== Os10g0530400, Glutathione S-transferase in Oryza sativa ==

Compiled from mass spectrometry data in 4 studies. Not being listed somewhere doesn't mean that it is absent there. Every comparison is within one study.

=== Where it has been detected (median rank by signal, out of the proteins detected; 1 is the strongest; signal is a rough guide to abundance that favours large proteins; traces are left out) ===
seedling | rank 85 of 4200 (1 study)
leaf | rank 740 of 7800 (3 studies, 390 to 1100)
seed | rank 4000 of 6000 (1 study)

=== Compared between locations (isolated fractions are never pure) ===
Oryza sativa; seed vs leaf: 6.7× lower (n=3)